Equus caballus Apolipoprotein B (APOB)

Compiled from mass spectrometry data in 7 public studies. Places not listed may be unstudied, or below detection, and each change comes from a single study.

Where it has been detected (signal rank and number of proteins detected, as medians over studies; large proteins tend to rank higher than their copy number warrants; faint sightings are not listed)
synovial fluid  rank 49 of 420 (2 studies, 45 to 53)
peritoneal fluid  rank 59 of 100 (1 study)
right atrium  rank 740 of 4800 (1 study)
right ventricle  rank 770 of 4600 (1 study)
left atrium  rank 820 of 4500 (1 study)
left ventricle  rank 960 of 4500 (1 study)
deep digital flexor tendon  rank 2000 of 3900 (1 study)
articular cartilage  rank 1900 of 3000 (1 study)
superficial digital flexor tendon  rank 2800 of 4600 (1 study)

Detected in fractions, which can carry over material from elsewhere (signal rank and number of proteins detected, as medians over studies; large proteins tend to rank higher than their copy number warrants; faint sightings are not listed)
blood plasma, depleted of abundant proteins  rank 7 of 930 (1 study)
synovial fluid, depleted of abundant proteins  rank 20 of 280 (1 study)

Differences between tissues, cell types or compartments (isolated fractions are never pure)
Equus caballus | deep digital flexor tendon vs common digital extensor tendon | 2.3-fold higher (n=19)